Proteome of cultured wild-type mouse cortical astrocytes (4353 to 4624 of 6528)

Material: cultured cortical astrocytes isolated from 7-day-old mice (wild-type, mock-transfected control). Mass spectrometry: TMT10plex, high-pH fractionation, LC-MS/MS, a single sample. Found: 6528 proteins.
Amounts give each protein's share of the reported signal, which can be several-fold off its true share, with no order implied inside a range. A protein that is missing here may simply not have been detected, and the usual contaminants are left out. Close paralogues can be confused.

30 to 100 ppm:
symbol	accession	name
Adam15	O88839	Disintegrin and metalloproteinase domain-containing protein 15
ADCK5	E0CXW2	Uncharacterized aarF domain-containing protein kinase 5
AGAP3	A0A0G2JDW1	Arf-GAP with GTPase, ANK repeat and PH domain-containing protein 3
AGFG2	Q3TBU7	Arf-GAP domain and FG repeat-containing protein 2
AK4	Q3U489	Adenylate kinase 4, mitochondrial
Alg3	Q8K2A8	Dol-P-Man:Man(5)GlcNAc(2)-PP-Dol alpha-1,3-mannosyltransferase
Anks1a	P59672	Ankyrin repeat and SAM domain-containing protein 1A
Ap1g2	O88512	AP-1 complex subunit gamma-like 2
AP5S1	A2ANC6	AP-5 complex subunit sigma-1
Apod	P51910	Apolipoprotein D
ARHGEF10L	A2AWP6	Rho guanine nucleotide exchange factor 10-like protein
Arhgef17	Q80U35	Rho guanine nucleotide exchange factor 17
Armc1	Q9D7A8	Armadillo repeat-containing protein 1
ARRB2	Q5F2D9	Arrestin, beta 2
ATG4A	Q5EBK1	Atg4a protein
Atp11b	Q6DFW5	Phospholipid-transporting ATPase IF
ATP8A1	F6WYQ5	Phospholipid-transporting ATPase
ATPAF2	A0A0R4J1C5	ATP synthase mitochondrial F1 complex assembly factor 2
B3gat3	P58158	Galactosylgalactosylxylosylprotein 3-beta-glucuronosyltransferase 3
BAZ1A	G3UWZ0	Bromodomain adjacent to zinc finger domain protein 1A
BBS7	E9Q0R0	Bardet-Biedl syndrome 7 protein homolog
Bcas2	Q9D287	Pre-mRNA-splicing factor SPF27
BCL2L1	A2AHX8	Bcl-2-like protein 1
Bnip1	Q6QD59	Vesicle transport protein SEC20
C9orf72	Q6DFW0	Guanine nucleotide exchange factor C9orf72 homolog
Cant1	Q8VCF1	Soluble calcium-activated nucleotidase 1
Cavin3	Q91VJ2	Caveolae-associated protein 3
Ccdc134	Q8C7V8	Coiled-coil domain-containing protein 134
CERS2	D3YTM0	Ceramide synthase 2
Chaf1a	Q9QWF0	Chromatin assembly factor 1 subunit A
Chaf1b	Q9D0N7	Chromatin assembly factor 1 subunit B
CHEK2	Q543W6	Serine/threonine-protein kinase Chk2
Cisd1	Q91WS0	CDGSH iron-sulfur domain-containing protein 1
Ckap2	Q3V1H1	Cytoskeleton-associated protein 2
Clcn4	Q61418	H(+)/Cl(-) exchange transporter 4
Clp1	Q99LI9	Polyribonucleotide 5'-hydroxyl-kinase Clp1
Clptm1l	Q8BXA5	Lipid scramblase CLPTM1L
Cmpk2	Q3U5Q7	UMP-CMP kinase 2, mitochondrial
COMMD10	Q3TKN7	COMM domain containing 10, isoform CRA_c
COMTD1	H3BJ37	Catechol O-methyltransferase domain-containing protein 1
Coq9	Q8K1Z0	Ubiquinone biosynthesis protein COQ9, mitochondrial
Cox7a2	P48771	Cytochrome c oxidase subunit 7A2, mitochondrial
CRYL1	A7VMV2	Crystallin, lamda 1, isoform CRA_a
CSNK1G1	A0A0U1RNW0	Casein kinase I isoform gamma-1
Ctdspl2	Q8BG15	CTD small phosphatase-like protein 2
CTIF	E9Q1U6	CBP80/20-dependent translation initiation factor
CTNND2	E9QKH8	Catenin delta-2
Ctsf	Q9R013	Cathepsin F
Ctsl	P06797	Procathepsin L
DAG1	Q544G5	Dystroglycan
Dcaf6	Q9DC22	DDB1- and CUL4-associated factor 6
Dcp1a	Q91YD3	mRNA-decapping enzyme 1A
Ddr2	Q62371	Discoidin domain-containing receptor 2
DDX19B	Q8BZY3	Protein Ddx19b
Ddx51	Q6P9R1	ATP-dependent RNA helicase DDX51
Ddx52	Q8K301	Probable ATP-dependent RNA helicase DDX52
Dennd2a	Q8C4S8	DENN domain-containing protein 2A
DEPDC5	E9QAT3	DEP domain-containing protein 5
Derl1	Q99J56	Derlin-1
DFNA5	D3YYP5	Non-syndromic hearing impairment protein 5 homolog
Dhrsx	Q8VBZ0	Polyprenol dehydrogenase
DHX16	G3X8X0	DEAH (Asp-Glu-Ala-His) box polypeptide 16, isoform CRA_a
Dhx32	Q8BZS9	Putative pre-mRNA-splicing factor ATP-dependent RNA helicase DHX32
DIEXF	A0A0R4J114	Digestive organ expansion factor homolog
Dlg4	Q62108	Disks large homolog 4
Dnase2a	D3Z512	Deoxyribonuclease-2-alpha
Dohh	Q99LN9	Deoxyhypusine hydroxylase
Dph1	Q5NCQ5	2-(3-amino-3-carboxypropyl)histidine synthase subunit 1
Dvl2	Q60838	Segment polarity protein dishevelled homolog DVL-2
Ehbp1	Q69ZW3	EH domain-binding protein 1
EI24	A0A0R4J250	Etoposide induced 2.4 mRNA
Eif1	P48024	Eukaryotic translation initiation factor 1
ENTPD5	Q3TQC7	Ectonucleoside triphosphate diphosphohydrolase 5
Ercc4	Q9QZD4	DNA repair endonuclease XPF
Etv6	P97360	Transcription factor ETV6
Ext1	P97464	Exostosin-1
Eya3	P97480	Protein phosphatase EYA3
Fahd2a	Q3TC72	Oxaloacetate tautomerase Fahd2a, mitochondrial
FAM126A	A0A0R4J0A5	Hyccin
Fam151b	D3YUE4	Protein FAM151B
Fam210b	Q9D8B6	Protein FAM210B, mitochondrial
Fam98a	Q3TJZ6	Protein FAM98A
Fastkd2	Q922E6	FAST kinase domain-containing protein 2, mitochondrial
FBXO11	F6T356	F-box only protein 11
Fbxo4	Q8CHQ0	F-box only protein 4
FKBP14	D6RDT0	Peptidyl-prolyl cis-trans isomerase
Flcn	Q8QZS3	Folliculin
FMNL1	A2AB60	Formin-like 1, isoform CRA_c
Fmod	P50608	Fibromodulin
FNBP4	A0A0R4IZZ6	Formin binding protein 4
Fto	Q8BGW1	Alpha-ketoglutarate-dependent dioxygenase FTO
FUCA2	Q505Q3	Fucosidase, alpha-L-2, plasma
Galnt16	Q9JJ61	Polypeptide N-acetylgalactosaminyltransferase 16
GATAD2B	A1L3S7	Gatad2b protein
Gbp3	Q61107	Guanylate-binding protein 3
GM16286	Q9CQX6	MCG141091, isoform CRA_a
Gm45140	A0A0N4SUM8	Pre-mRNA-splicing factor ISY1 homolog
Gpam	Q61586	Glycerol-3-phosphate acyltransferase 1, mitochondrial
Gpkow	Q56A08	G-patch domain and KOW motifs-containing protein
GPN1	Q4VAB2	GPN-loop GTPase 1
GRAMD1B	D3YWR0	GRAM domain-containing protein 1B
Gsdmd	Q9D8T2	Gasdermin-D
GTF3C2	D3Z7I0	General transcription factor 3C polypeptide 2
Hdac3	O88895	Histone deacetylase 3
Hdhd2	Q3UGR5	Haloacid dehalogenase-like hydrolase domain-containing protein 2
HEG1	E9Q440	Protein HEG homolog 1
Hint3	Q9CPS6	Adenosine 5'-monophosphoramidase HINT3
Hmmr	Q00547	Hyaluronan mediated motility receptor
Hyi	Q8R1F5	Putative hydroxypyruvate isomerase
Hypk	Q9CR41	Huntingtin-interacting protein K
IFT88	G3X9Z7	Intraflagellar transport 88 homolog (Chlamydomonas)
Il6st	Q00560	Interleukin-6 receptor subunit beta
Ints14	Q8R3P6	Integrator complex subunit 14
Ints6	Q6PCM2	Integrator complex subunit 6
Isca2	Q9DCB8	Iron-sulfur cluster assembly 2 homolog, mitochondrial
Kalrn	A2CG49	Kalirin
KCTD10	F8WGQ9	BTB/POZ domain-containing adapter for CUL3-mediated RhoA degradation protein 3
Kdm3b	Q6ZPY7	Lysine-specific demethylase 3B
Kdm6a	O70546	Lysine-specific demethylase 6A
Khdrbs3	Q9R226	KH domain-containing, RNA-binding, signal transduction-associated protein 3
Klhl11	Q8CE33	Kelch-like protein 11
Kyat1	A2AQY8	Kynurenine--oxoglutarate transaminase 1
LARGE	Q059X9	Glycosyltransferase-like protein LARGE1
Larp4b	Q6A0A2	La-related protein 4B
Ldlr	P35951	Low-density lipoprotein receptor
Letmd1	Q924L1	LETM1 domain-containing protein 1
Lhfpl2	Q8BGA2	LHFPL tetraspan subfamily member 2 protein
Lhpp	Q9D7I5	Phospholysine phosphohistidine inorganic pyrophosphate phosphatase
Limk2	O54785	LIM domain kinase 2
Lipt2	Q9D009	Octanoyl-[acyl-carrier-protein]:protein N-octanoyltransferase LIPT2, mitochondrial
Lpcat3	Q91V01	Lysophospholipid acyltransferase 5
Lrrc41	Q8K1C9	Leucine-rich repeat-containing protein 41
Lrsam1	Q80ZI6	E3 ubiquitin-protein ligase LRSAM1
Lsm2	O35900	U6 snRNA-associated Sm-like protein LSm2
Lsm3	P62311	U6 snRNA-associated Sm-like protein LSm3
Lsm8	Q6ZWM4	U6 snRNA-associated Sm-like protein LSm8
Luc7l	Q9CYI4	Putative RNA-binding protein Luc7-like 1
Mak16	Q8BGS0	Protein MAK16 homolog
Map1lc3b	Q9CQV6	Microtubule-associated protein 1 light chain 3 beta
Map2k7	Q8CE90	Dual specificity mitogen-activated protein kinase kinase 7
MAPK10	Q80W82	Mitogen-activated protein kinase
Mark3	Q03141	MAP/microtubule affinity-regulating kinase 3
MBD3	D3YTR4	Methyl-CpG-binding domain protein 3
Med27	Q9DB40	Mediator of RNA polymerase II transcription subunit 27
MEIG1	A2AJG4	Meiosis-expressed gene 1 protein
MEST	D3Z328	Mesoderm-specific transcript protein
Mki67	E9PVX6	Proliferation marker protein Ki-67
Mmab	Q9D273	Corrinoid adenosyltransferase MMAB
Morc2a	Q69ZX6	ATPase MORC2A
Morf4l1	P60762	Mortality factor 4-like protein 1
Mpv17l2	Q8VIK2	Mpv17-like protein 2
Mrm3	Q5ND52	rRNA methyltransferase 3, mitochondrial
Mrpl18	Q9CQL5	Large ribosomal subunit protein uL18m
Mrpl21	Q9D1N9	Large ribosomal subunit protein bL21m
Mrpl28	Q9D1B9	Large ribosomal subunit protein bL28m
Mrpl47	Q8K2Y7	Large ribosomal subunit protein uL29m
Mrpl55	Q9CZ83	Large ribosomal subunit protein mL55
Mrpl57	Q9CQF8	Large ribosomal subunit protein mL63
Mrps16	Q9CPX7	Small ribosomal subunit protein bS16m
Mthfs	B2KF83	5-formyltetrahydrofolate cyclo-ligase
MTM1	B1AW21	Myotubularin
NAA30	E9QMB7	N-alpha-acetyltransferase 30
Nadk	P58058	NAD kinase
Ndst1	Q3UHN9	Bifunctional heparan sulfate N-deacetylase/N-sulfotransferase 1
Nid2	O88322	Nidogen-2
Nme3	Q9WV85	Nucleoside diphosphate kinase 3
Notch2	O35516	Neurogenic locus notch homolog protein 2
Nova2	A0A1W2P872	RNA-binding protein Nova-2
Nudt2	P56380	Bis(5'-nucleosyl)-tetraphosphatase [asymmetrical]
P2RX4	D3Z5U5	P2X purinoceptor
Pafah1b2	Q61206	Platelet-activating factor acetylhydrolase IB subunit alpha2
PARD3	A5D6P2	Par-3 (Partitioning defective 3) homolog (C. elegans)
PARG	G3X8U8	Poly (ADP-ribose) glycohydrolase, isoform CRA_c
PARS2	A8Y5T6	Probable proline--tRNA ligase, mitochondrial
PCDH1	F7BJK1	Protein Pcdh1
PCSK6	E9Q4D0	Protein Pcsk6
PDCD2L	F6SGV3	Programmed cell death protein 2-like
Pdcd4	Q61823	Programmed cell death protein 4
Pdk2	Q9JK42	[Pyruvate dehydrogenase (acetyl-transferring)] kinase isozyme 2, mitochondrial
PEG10	E9Q3F7	Retrotransposon-derived protein PEG10
PEX3	E9QA46	Peroxisomal biogenesis factor 3
Pfdn5	Q9WU28	Prefoldin subunit 5
PGS1	B9EKS7	CDP-diacylglycerol--glycerol-3-phosphate 3-phosphatidyltransferase, mitochondrial
PHF3	B2RQG2	PHD finger protein 3
Pigl	Q5SX19	N-acetylglucosaminyl-phosphatidylinositol de-N-acetylase
PIGN	A0A087WQ32	GPI ethanolamine phosphate transferase 1
Pik3r2	O08908	Phosphatidylinositol 3-kinase regulatory subunit beta
PLA2G7	E9Q330	Platelet-activating factor acetylhydrolase
Plekhf2	Q91WB4	Pleckstrin homology domain-containing family F member 2
Poldip3	Q8BG81	Polymerase delta-interacting protein 3
POLR1E	G8JL51	DNA-directed RNA polymerase I subunit RPA49
PPP1R12C	F6XWD4	Protein phosphatase 1 regulatory subunit 12C
PPP4R2	A0A0R4J0U2	Serine/threonine-protein phosphatase 4 regulatory subunit 2
PRC1	G3UW86	Protein regulator of cytokinesis 1
Prkcb	P68404	Protein kinase C beta type
Q5EBG8	Q5EBG8	Uncharacterized protein C1orf50 homolog
Q8VE95	Q8VE95	UPF0598 protein C8orf82 homolog
RAC1	K7Q7T7	RAS-related C3 botulinum substrate 1
Rac3	P60764	Ras-related C3 botulinum toxin substrate 3
RAD17	Q3UYY2	Cell cycle checkpoint protein RAD17
Rap2b	P61226	Ras-related protein Rap-2b
Rap2c	Q8BU31	Ras-related protein Rap-2c
Rbm10	Q99KG3	RNA-binding protein 10
Rbm17	Q8JZX4	Splicing factor 45
Rbm27	Q5SFM8	RNA-binding protein 27
Rbmxl1	Q91VM5	RNA binding motif protein, X-linked-like-1
Reck	Q9Z0J1	Reversion-inducing cysteine-rich protein with Kazal motifs
Reep3	Q99KK1	Receptor expression-enhancing protein 3
Retsat	Q64FW2	All-trans-retinol 13,14-reductase
RGS18	Q544K2	Regulator of G-protein signaling 18
RNF113A2	Q14B01	Protein Rnf113a2
Rnf121	Q8R1Z9	E3 ubiquitin ligase Rnf121
Ror1	Q9Z139	Inactive tyrosine-protein kinase transmembrane receptor ROR1
Rpl35	Q6ZWV7	Large ribosomal subunit protein uL29
Rragc	Q99K70	Ras-related GTP-binding protein C
Sdcbp	O08992	Syntenin-1
Selenow	P63300	Selenoprotein W
SENP7	E9Q1L5	Sentrin-specific protease 7
SH3BGRL2	A0A087WS96	SH3 domain-binding glutamic acid-rich-like protein
Sirt5	Q8K2C6	NAD-dependent protein deacylase sirtuin-5, mitochondrial
Slc25a23	Q6GQS1	Mitochondrial adenyl nucleotide antiporter SLC25A23
Slc38a10	Q5I012	Solute carrier family 38 member 10
Slc43a2	Q8CGA3	Large neutral amino acids transporter small subunit 4
Slc6a8	Q8VBW1	Sodium- and chloride-dependent creatine transporter 1
Smarcal1	Q8BJL0	SWI/SNF-related matrix-associated actin-dependent regulator of chromatin subfamily A-like protein 1
Smg7	Q5RJH6	Nonsense-mediated mRNA decay factor SMG7
Smyd2	Q8R5A0	N-lysine methyltransferase SMYD2
Sp3	O70494	Transcription factor Sp3
Spg21	Q9CQC8	Maspardin
Sqstm1	Q64337	Sequestosome-1
Suco	Q8C341	SUN domain-containing ossification factor
SYT6	Q3UY13	Synaptotagmin-6
Taf5l	Q91WQ5	TAF5-like RNA polymerase II p300/CBP-associated factor-associated factor 65 kDa subunit 5L
TAF6	D3Z0T0	Transcription initiation factor TFIID subunit 6
Tdrd3	Q91W18	Tudor domain-containing protein 3
Tex264	E9Q137	Testis-expressed protein 264 homolog
TGFBI	A1L353	Transforming growth factor, beta induced
TLE3	E0CXS2	Transducin-like enhancer protein 3
Tlr3	Q99MB1	Toll-like receptor 3
TM7SF3	A0A0R4J0K4	Transmembrane 7 superfamily member 3
TMEM186	Q78HW2	RIKEN cDNA 4432406C05
Tpst2	O88856	Protein-tyrosine sulfotransferase 2
TRADD	B2RRZ7	TNFRSF1A-associated via death domain
TRIM16	Q5SVT2	Tripartite motif-containing protein 16
TRMT11	E9QKG3	tRNA (guanine(10)-N2)-methyltransferase homolog
Trmu	Q9DAT5	Mitochondrial tRNA-specific 2-thiouridylase 1
Trnau1ap	Q80VC6	tRNA selenocysteine 1-associated protein 1
TSC22D1	D3Z0V7	TSC22 domain family protein 1
Ttk	P35761	Dual specificity protein kinase TTK
TUBGCP4	Q543T6	Gamma-tubulin complex component
Txndc17	Q9CQM5	Thioredoxin domain-containing protein 17
Ube2g2	P60605	Ubiquitin-conjugating enzyme E2 G2
Ubfd1	Q78JW9	Ubiquitin domain-containing protein UBFD1
Unc119b	Q8C4B4	Protein unc-119 homolog B
Usp38	Q8BW70	Ubiquitin carboxyl-terminal hydrolase 38
Utp3	Q9JI13	Something about silencing protein 10
Vcam1	P29533	Vascular cell adhesion protein 1
Vmp1	Q99KU0	Vacuole membrane protein 1
Washc3	Q9CR27	WASH complex subunit 3
Wbp11	Q923D5	WW domain-binding protein 11
Wbp4	Q61048	WW domain-binding protein 4
WBSCR22	Q148S9	MCG16714, isoform CRA_d
Wdfy1	E9Q4P1	WD repeat and FYVE domain-containing protein 1
WDR13	Q32P16	WD repeat domain 13
Wdr77	Q99J09	Methylosome protein WDR77
Ybx1	P62960	Y-box-binding protein 1
Zdhhc13	Q9CWU2	Palmitoyltransferase ZDHHC13
Zdhhc20	Q5Y5T1	Palmitoyltransferase ZDHHC20
Zdhhc5	Q8VDZ4	Palmitoyltransferase ZDHHC5
ZFYVE9	A0S860	Protein Zfyve9
Zmym2	Q9CU65	Zinc finger MYM-type protein 2
Znf598	Q80YR4	E3 ubiquitin-protein ligase ZNF598